N-acetylmuramic acid 6-phosphate phosphatase (mupP), Pseudomonas aeruginosa

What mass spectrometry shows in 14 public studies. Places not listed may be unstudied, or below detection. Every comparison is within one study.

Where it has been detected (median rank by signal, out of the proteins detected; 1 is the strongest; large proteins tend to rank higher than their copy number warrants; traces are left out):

cultured cells  rank 800 of 2800 (11 studies, middle half 700 to 1300)
cultured cells (Pseudomonas aeruginosa with Pseudomonas phage phiKZ)  rank 1800 of 3000 (2 studies, 1700 to 1900)
intracellular in epithelial cells (Pseudomonas aeruginosa with Homo sapiens)  rank 2600 of 4200 (1 study)

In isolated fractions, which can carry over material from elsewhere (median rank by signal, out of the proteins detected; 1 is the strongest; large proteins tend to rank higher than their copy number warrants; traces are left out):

cultured cells, soluble fraction  rank 530 of 2200 (1 study)

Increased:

Pseudomonas aeruginosa clinical isolate LESB58 grown in cation-adjusted Mueller-Hinton broth; hydrogen peroxide (2 h) vs untreated 2 h control: 1.8-fold (n=4)

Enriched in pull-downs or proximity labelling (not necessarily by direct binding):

probe-labelled, biotin-enriched proteins from Pseudomonas aeruginosa PAO1 cells; heme probe IW02 vs DMSO: 3.2-fold (n=4)
probe-labelled, biotin-enriched proteins from Pseudomonas aeruginosa PAO1 cells; heme probe IW28 vs DMSO: 2.2-fold (n=4)